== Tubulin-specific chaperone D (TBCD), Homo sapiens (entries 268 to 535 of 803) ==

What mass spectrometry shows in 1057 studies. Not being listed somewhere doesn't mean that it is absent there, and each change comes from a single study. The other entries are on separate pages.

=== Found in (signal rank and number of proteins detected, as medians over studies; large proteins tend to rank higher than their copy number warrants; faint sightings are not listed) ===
  HFFF2 cells [no. 1800 of 6700 (1 study)]
  ES-2 cells [no. 1600 of 4800 (1 study)]
  iPSC-derived midbrain dopaminergic neurons [no. 1900 of 6800 (2 studies, 1200 to 2500)]
  SW1710 cells [no. 1100 of 2500 (1 study)]
  KG-1 cells [no. 1800 of 6000 (1 study)]
  H4 neuroglioma cells [no. 1300 of 3500 (1 study)]
  QBI-293 cells [no. 1900 of 7000 (1 study)]
  dentate gyrus [no. 1600 of 4900 (1 study)]
  brain [no. 1500 of 4700 (5 studies, 1000 to 2900)]
  PLB-985 cells [no. 1700 of 5900 (1 study)]
  HPAC cells [no. 1500 of 4300 (2 studies, 1400 to 1600)]
  adrenal gland [no. 1800 of 6300 (3 studies, 1800 to 2300)]
  HPNE cells [no. 1600 of 4900 (1 study)]
  SIG-M5 cells [no. 1700 of 5800 (1 study)]
  MCF10A cells [no. 1800 of 6400 (6 studies, 790 to 2400)]
  PL-21 cells [no. 1700 of 5700 (1 study)]
  cerebellum [no. 1400 of 3700 (4 studies, 1100 to 2200)]
  A549-ACE2 cells (Homo sapiens with Severe acute respiratory syndrome-related coronavirus) [no. 1700 of 5700 (1 study)]
  PeTa cells [no. 1400 of 3700 (1 study)]
  A549-ACE2 cells (Homo sapiens with Severe acute respiratory syndrome coronavirus 2) [no. 1700 of 5700 (3 studies, 1700 to 2900)]
  Merkel cell carcinoma xenograft tumor (Homo sapiens with Mus musculus) [no. 2400 of 11000 (1 study)]
  iPSC-derived astrocytes [no. 1900 of 6800 (4 studies, 1700 to 2100)]
  LOUCY cells [no. 1400 of 3600 (1 study)]
  ALL-SIL cells [no. 1300 of 3300 (1 study)]
  THP-1 cells [no. 1600 of 4800 (17 studies, middle half 1200 to 2600)]
  CD34+ hematopoietic stem/progenitor cells [no. 1900 of 7000 (1 study)]
  aortic smooth muscle cells [no. 1700 of 5300 (1 study)]
  pericytes (Homo sapiens with Human immunodeficiency virus 1 with Severe acute respiratory syndrome coronavirus 2) [no. 1900 of 6500 (1 study)]
  NALM-6 cells [no. 2100 of 8100 (1 study)]
  NIH:OVCAR-3 cells [no. 1600 of 4900 (1 study)]
  SCaBER cells [no. 1700 of 5400 (1 study)]
  C-28/I2 cells [no. 1400 of 3800 (1 study)]
  NCI-H1568 cells [no. 2000 of 7200 (1 study)]
  OV81.2 cells [no. 2000 of 7200 (1 study)]
  A549-ACE2 cells [no. 1800 of 5700 (3 studies, 1700 to 3000)]
  OCI-AML2 cells [no. 1700 of 5200 (2 studies, 1400 to 2000)]
  SK-MEL-2 cells [no. 1900 of 6600 (1 study)]
  kidney [no. 1600 of 4500 (3 studies, 1200 to 2500)]
  brain microvascular endothelial cells [no. 1600 of 4900 (5 studies, 1300 to 2400)]
  EA.hy926 cells [no. 2100 of 7900 (2 studies, 1600 to 2500)]
  MCF-7 cells [no. 1600 of 4700 (27 studies, middle half 1200 to 1900)]
  neuroblastoma cells [no. 1200 of 2700 (2 studies, 970 to 1500)]
  RCC4 cells [no. 1900 of 6300 (1 study)]
  K562 cells [no. 1900 of 6100 (21 studies, middle half 1500 to 2300)]
  KYSE-270 cells [no. 2200 of 8300 (1 study)]
  pericytes (Homo sapiens with Severe acute respiratory syndrome coronavirus 2) [no. 1900 of 6500 (1 study)]
  N/TERT keratinocytes [no. 1600 of 4700 (1 study)]
  PNT1A cells [no. 1700 of 5300 (1 study)]
  cerebral cortex [no. 1800 of 5500 (5 studies, 1100 to 2600)]
  U937 cells [no. 1800 of 5800 (5 studies, 1400 to 2100)]
  iPSC-derived podocytes [no. 1400 of 3400 (1 study)]
  A549 cells (Homo sapiens with Influenza A virus) [no. 2000 of 7100 (4 studies, 830 to 3500)]
  LNCaP cells [no. 1900 of 6000 (7 studies, 780 to 2400)]
  ARPE-19 cells [no. 2000 of 6600 (2 studies, 1900 to 2000)]
  skin [no. 1700 of 5000 (4 studies, 1300 to 2100)]
  RD cells [no. 2100 of 7700 (2 studies, 2100 to 2200)]
  prostate cancer cells [no. 2400 of 9600 (1 study)]
  kidney tubules [no. 1700 of 5000 (1 study)]
  internal thoracic artery endothelial cells [no. 1300 of 3000 (1 study)]
  ReN-derived astrocytes [no. 1200 of 2300 (1 study)]
  TIG-3 cells [no. 2000 of 6700 (1 study)]
  hematopoietic stem cells [no. 1400 of 3500 (1 study)]
  valve interstitial cells [no. 2100 of 7600 (1 study)]
  Caki-1 cells [no. 1300 of 2800 (2 studies, 1200 to 1300)]
  SW480 and SW620 cells [no. 1500 of 3700 (1 study)]
  MO3.13 cells [no. 1400 of 3200 (1 study)]
  skin fibroblasts [no. 1600 of 4100 (7 studies, 750 to 3200)]
  bronchial epithelial cells [no. 1800 of 5500 (1 study)]
  gastric cancer cell lines [no. 2100 of 7500 (1 study)]
  OKF6/TERT1 cells [no. 1600 of 4100 (1 study)]
  P12-ICHIKAWA cells [no. 1400 of 3300 (1 study)]
  dermal lymphatic endothelial cells [no. 1700 of 4600 (1 study)]
  hCMEC/D3 cells [no. 1900 of 5500 (2 studies, 1300 to 2400)]
  NCI-H23 cells [no. 1800 of 5400 (2 studies, 1100 to 2600)]
  PL45 cells [no. 1300 of 2500 (1 study)]
  QH cells [no. 1500 of 3500 (1 study)]
  cardiac endothelial cells [no. 2300 of 8400 (1 study)]
  colon goblet cells [no. 2100 of 6800 (1 study)]
  meningioma [no. 1200 of 2100 (1 study)]
  H441 cells [no. 2200 of 7700 (2 studies, 2100 to 2400)]
  iPSC-derived cardiomyocytes [no. 2000 of 6000 (7 studies, 1300 to 2600)]
  A431/CCKBR cells [no. 1500 of 3500 (1 study)]
  Flp-In T-REx 293 cells [no. 2300 of 8300 (1 study)]
  prostate cancer organoids [no. 2100 of 7100 (1 study)]
  frontal cortex [no. 1600 of 3900 (4 studies, 750 to 2000)]
  glioblastoma cells [no. 2000 of 6400 (5 studies, 1800 to 2300)]
  RS4;11 cells [no. 2000 of 5800 (1 study)]
  pancreatic neuroendocrine neoplasm [no. 2100 of 7000 (1 study)]
  iPSC-derived midbrain progenitor cells [no. 2100 of 6700 (1 study)]
  prefrontal cortex [no. 2400 of 8500 (1 study)]
  HEK293T cells [no. 1900 of 5600 (38 studies, middle half 1300 to 2400)]
  RPTEC/TERT1 cells [no. 1500 of 3300 (2 studies, 1400 to 1500)]
  LUHMES cells [no. 1800 of 4700 (2 studies, 1600 to 1900)]
  Calu-3 cells (Homo sapiens with Severe acute respiratory syndrome coronavirus 2) [no. 2200 of 7400 (4 studies, 1800 to 2500)]
  bronchial epithelial cells (Homo sapiens with Severe acute respiratory syndrome-related coronavirus) [no. 1900 of 5400 (1 study)]
  peripheral blood mononuclear cells [no. 2000 of 6100 (4 studies, 1800 to 3800)]
  SUP-T1 cells [no. 1400 of 3100 (1 study)]
  aortic endothelial cells [no. 2000 of 6100 (2 studies)]
  bronchial epithelial cells (Homo sapiens with Severe acute respiratory syndrome coronavirus 2) [no. 1900 of 5400 (1 study)]
  liver endothelial cells [no. 2400 of 8400 (1 study)]
  IMR-32 cells [no. 1500 of 3200 (1 study)]
  MV4-11 cells [no. 2100 of 6300 (6 studies, 1800 to 2300)]
  SW48 cells [no. 1500 of 3400 (1 study)]
  T cells [no. 1600 of 4000 (5 studies, 1100 to 2500)]
  synovial membrane [no. 2200 of 7000 (1 study)]
  parietal cortex [no. 1600 of 3700 (1 study)]
  Ramos cells [no. 2000 of 5500 (4 studies, 1100 to 2000)]
  DU145 cells [no. 2100 of 6200 (2 studies, 1900 to 2200)]
  HBEC3-KT cells [no. 1800 of 4600 (1 study)]
  pancreatic tumor [no. 2400 of 8200 (2 studies, 2300 to 2500)]
  HUVEC [no. 2100 of 6500 (5 studies, 1400 to 3200)]
  cardiac microtissue [no. 1500 of 3300 (1 study)]
  cortical plate [no. 1300 of 2600 (1 study)]
  ovarian carcinoma [no. 1800 of 4400 (1 study)]
  umbilical vein endothelial cells [no. 2000 of 5900 (3 studies, 1900 to 3100)]
  786-O cells [no. 1200 of 2200 (1 study)]
  PEER cells [no. 1500 of 3400 (1 study)]
  HT-29 cells [no. 2300 of 7100 (6 studies, 1900 to 2500)]
  SUM159PT cells [no. 2000 of 5600 (5 studies, 610 to 2400)]
  HMy2.C1R cells [no. 2300 of 7700 (1 study)]
  SEM cells [no. 2400 of 8100 (1 study)]
  SK-N-SH cells (Homo sapiens with Japanese encephalitis virus) [no. 1500 of 3200 (1 study)]
  anterior lens capsule [no. 2000 of 5500 (1 study)]
  MD55A3 cells [no. 2300 of 7700 (1 study)]
  SET-2 cells [no. 2100 of 5900 (1 study)]
  MFM223 and MDA-MB-231 cells [no. 2200 of 6900 (1 study)]
  451Lu cells [no. 1700 of 4000 (1 study)]
  CHLA-266 cells [no. 1400 of 2700 (1 study)]
  occipital cortex [no. 1700 of 3800 (1 study)]
  Huh7 xenograft tumor (Homo sapiens with Mus musculus) [no. 1800 of 4400 (1 study)]
  ventricular zone [no. 1400 of 2600 (1 study)]
  HEL92.1.7 cells [no. 2100 of 5800 (1 study)]
  limbal epithelial stem cells [no. 1700 of 4100 (1 study)]
  tumor pericytes [no. 2000 of 5600 (1 study)]
  trophectoderm stem cells [no. 1500 of 3000 (1 study)]
  temporal lobe [no. 1700 of 3800 (1 study)]
  HFFF-TERT fibroblasts (Homo sapiens with Human betaherpesvirus 5) [no. 2300 of 7000 (2 studies, 2200 to 2400)]
  brainstem organoids [no. 1500 of 3000 (1 study)]
  RPE1 cells [no. 1700 of 3800 (4 studies, 1400 to 1900)]
  SD-1 cells [no. 2100 of 5700 (1 study)]
  skeletal muscle myotubes [no. 1600 of 3400 (2 studies, 850 to 2400)]
  double-positive cells [no. 2100 of 5800 (1 study)]
  breast tumor [no. 1700 of 3700 (4 studies, 1500 to 2100)]
  BT-20 cells [no. 2100 of 6000 (2 studies, 1700 to 2600)]
  colorectal cancer organoids [no. 2200 of 6300 (2 studies, 1700 to 2700)]
  organotypic epidermis [no. 2300 of 6700 (1 study)]
  Calu-3 cells [no. 2400 of 7400 (2 studies, 1800 to 2900)]
  coronary artery endothelial cells [no. 1700 of 3900 (2 studies, 1000 to 2500)]
  SK-N-SH cells (Homo sapiens with West Nile virus) [no. 1600 of 3200 (1 study)]
  lung tumor [no. 2100 of 5700 (4 studies, 1700 to 3300)]
  BLM cells [no. 2500 of 7700 (1 study)]
  HPB-ALL cells [no. 1600 of 3200 (1 study)]
  OMM2.5 cells [no. 1600 of 3400 (1 study)]
  NCI-H1975 cells [no. 2500 of 7900 (1 study)]
  bone marrow mesenchymal stromal cells [no. 2000 of 4800 (2 studies, 1500 to 2400)]
  MEG-01 cells [no. 2400 of 7300 (2 studies, 2200 to 2600)]
  ERα-CALUX cells [no. 1900 of 4700 (1 study)]
  NCI-H929 cells [no. 2600 of 8500 (1 study)]
  SK-N-SH cells [no. 1600 of 3300 (1 study)]
  LS174T cells [no. 2000 of 4700 (2 studies, 1800 to 2100)]
  KM12L4a cells [no. 2100 of 5600 (1 study)]
  RT-112 cells [no. 1500 of 2600 (2 studies, 1200 to 1700)]
  HPAF-II cells [no. 2000 of 4900 (1 study)]
  iPSC-derived dopaminergic neurons [no. 2700 of 8800 (1 study)]
  MOLM-13 cells [no. 2200 of 5800 (3 studies, 1300 to 2400)]
  OE33 cells [no. 1900 of 4600 (2 studies, 1600 to 2300)]
  Hs 766T cells [no. 1500 of 2700 (1 study)]
  SK-N-SH cells (Homo sapiens with Severe acute respiratory syndrome coronavirus 2) [no. 2000 of 4600 (1 study)]
  A375 cells [no. 2200 of 6000 (13 studies, middle half 1400 to 2300)]
  HFF-1 cells [no. 2000 of 4700 (4 studies, 1700 to 2100)]
  SW480 cells [no. 2400 of 6900 (7 studies, 1100 to 3000)]
  platelets [no. 1700 of 3300 (4 studies, 1400 to 2000)]
  LGG275 astrocytoma cells [no. 2100 of 5300 (1 study)]
  VCaP cells [no. 2300 of 6300 (2 studies, 1500 to 3100)]
  HFF-1 cells (Homo sapiens with Human betaherpesvirus 5) [no. 2100 of 5100 (1 study)]
  lung [no. 2200 of 5800 (5 studies, 1200 to 3300)]
  brown adipocytes [no. 1600 of 3100 (1 study)]
  myospheres [no. 1500 of 2500 (1 study)]
  jejunal mucosa [no. 2400 of 6400 (1 study)]
  HEK293T cells (Homo sapiens with Severe acute respiratory syndrome coronavirus 2) [no. 2100 of 5200 (1 study)]
  macrophages [no. 1800 of 3600 (2 studies, 1400 to 2100)]
  HFE145 cells [no. 1400 of 2400 (1 study)]
  SK-HEP-1 cells [no. 1800 of 3600 (1 study)]
  ACHN cells [no. 1700 of 3400 (1 study)]
  Flp-In 293 cells [no. 2600 of 7700 (1 study)]
  heart [no. 1600 of 2800 (1 study)]
  Huh1 cells [no. 2300 of 5900 (2 studies, 1100 to 3500)]
  MOLT-16 cells [no. 1700 of 3400 (1 study)]
  HaCaT cells (Homo sapiens with Human alphaherpesvirus 1) [no. 2300 of 5800 (1 study)]
  HSB-2 cells [no. 1700 of 3300 (1 study)]
  low-grade serous ovarian carcinoma cell lines [no. 2200 of 5500 (1 study)]
  pluripotent stem cells [no. 2300 of 5600 (1 study)]
  liver spheroids [no. 2300 of 5900 (1 study)]
  KM12SM cells [no. 2500 of 6700 (1 study)]
  T-ALL cells [no. 2600 of 7500 (1 study)]
  thyroid [no. 1300 of 1900 (1 study)]
  LN-18 cells [no. 1400 of 2300 (1 study)]
  THP-1 cells (Homo sapiens with Semliki Forest virus) [no. 2100 of 4900 (1 study)]
  myoblasts [no. 1600 of 2700 (2 studies, 1200 to 2000)]
  AC16 cells [no. 2500 of 6500 (2 studies, 2200 to 2700)]
  Purkinje cells [no. 1800 of 3400 (1 study)]
  granulosa cells [no. 2200 of 5200 (2 studies, 1900 to 2500)]
  HT-1080 cells [no. 2500 of 6600 (4 studies, 1500 to 3000)]
  MAST109 cells [no. 2900 of 8700 (1 study)]
  WM239A cells [no. 2600 of 7200 (1 study)]
  HMC3 cells [no. 2800 of 8100 (2 studies, 1800 to 3700)]
  lung microvascular endothelial cells [no. 2100 of 4600 (1 study)]
  SK-MEL-147 cells [no. 2800 of 8000 (1 study)]
  SK-N-BE(2)-C cells [no. 2100 of 4700 (1 study)]
  Caki-2 cells [no. 1800 of 3300 (1 study)]
  neurons [no. 2400 of 5800 (1 study)]
  DAOY cells [no. 2400 of 5900 (2 studies, 2100 to 2700)]
  RKO cells [no. 2500 of 6500 (6 studies, 2300 to 3700)]
  low-density neutrophils [no. 1800 of 3200 (1 study)]
  NCH82 cells [no. 1600 of 2600 (1 study)]
  H1688 cells [no. 1500 of 2200 (1 study)]
  pancreatic islets [no. 2400 of 5800 (2 studies, 1400 to 3400)]
  mammary xenograft tumor (Homo sapiens with Mus musculus) [no. 2800 of 8100 (1 study)]
  astrocytes [no. 2000 of 4000 (2 studies, 1400 to 2600)]
  colon mucosa [no. 2200 of 4900 (1 study)]
  blood neutrophils [no. 2000 of 4000 (3 studies, 1700 to 2700)]
  mobilized peripheral blood CD34+ cells [no. 2900 of 8300 (1 study)]
  keratinocytes [no. 2000 of 4100 (6 studies, 1100 to 2900)]
  meninges [no. 1700 of 2800 (2 studies, 1200 to 2200)]
  paraganglioma [no. 1900 of 3500 (1 study)]
  mature monocyte-derived dendritic cells (Homo sapiens with human herpesvirus 2) [no. 2000 of 3800 (1 study)]
  BE(2)-C cells [no. 2400 of 5400 (2 studies, 2100 to 2600)]
  ovarian tumor [no. 2800 of 7300 (3 studies, 1700 to 3000)]
  adipocytes [no. 2000 of 3700 (2 studies, 1600 to 2300)]
  myoblasts (Homo sapiens with Zika virus) [no. 1900 of 3300 (1 study)]
  myotubes [no. 1900 of 3500 (2 studies, 1200 to 2600)]
  monocyte-derived mature dendritic cells (Homo sapiens with Human alphaherpesvirus 2) [no. 2000 of 3900 (1 study)]
  cultured adipocytes [no. 2500 of 6000 (1 study)]
  patient-derived tumoroids [no. 2700 of 6600 (1 study)]
  JHOC-5 cells [no. 2700 of 6900 (2 studies, 1600 to 3800)]
  Mast97 cells [no. 3100 of 8700 (1 study)]
  SU.86.86 cells [no. 2900 of 7900 (1 study)]
  activated CD4+ T cells [no. 1900 of 3400 (1 study)]
  Hs 578T cells [no. 2500 of 5600 (2 studies, 2000 to 2900)]
  Huh7 cells (Homo sapiens with Severe acute respiratory syndrome coronavirus 2) [no. 2900 of 7600 (1 study)]
  induced regulatory T cells [no. 1900 of 3500 (1 study)]
  lung adenocarcinoma cells [no. 2800 of 7100 (2 studies, 2400 to 3100)]
  DKFZ-BT66 cells [no. 2500 of 5700 (1 study)]
  pancreas [no. 2600 of 6200 (3 studies, 2000 to 3600)]
  RMG-1 cells [no. 1700 of 2500 (1 study)]
  colon cancer cells [no. 2600 of 6100 (1 study)]
  HPDE cells [no. 1700 of 2500 (1 study)]
  glioblastoma tumor [no. 1900 of 3100 (1 study)]
  diffuse intrinsic pontine glioma cells [no. 1700 of 2600 (1 study)]
  BJ fibroblasts [no. 1700 of 2500 (1 study)]
  breast [no. 2700 of 6600 (2 studies, 1800 to 3600)]
  dermis [no. 1700 of 2500 (2 studies, 1600 to 1800)]
  coronary artery smooth muscle cells [no. 2100 of 3800 (1 study)]
  iris [no. 1800 of 2800 (1 study)]
  Caco-2 cells (Homo sapiens with Severe acute respiratory syndrome coronavirus 2) [no. 2400 of 5200 (3 studies, 1500 to 2500)]
  mitral valve [no. 1800 of 3000 (1 study)]
  SW620 cells [no. 2700 of 6700 (4 studies, 2000 to 2900)]
  Huh7 cells [no. 2900 of 7400 (8 studies, middle half 1800 to 3700)]
  HepG2 cells [no. 2600 of 6000 (20 studies, middle half 1900 to 3000)]
  heart left ventricle [no. 2800 of 6800 (2 studies, 2300 to 3300)]
  NB4 cells [no. 2600 of 6000 (1 study)]
  Caco-2 cells [no. 2400 of 5200 (5 studies, 1500 to 2500)]
  motor cortex [no. 1900 of 3000 (1 study)]
  MelJuSo cells [no. 2400 of 5000 (2 studies, 2200 to 2600)]
  transplanted colon organoids [no. 2300 of 4700 (1 study)]
  skull bone marrow [no. 2200 of 4300 (1 study)]
  astrocytes (Homo sapiens with Severe acute respiratory syndrome coronavirus 2) [no. 2600 of 5600 (1 study)]
  KCNR cells [no. 3200 of 8700 (1 study)]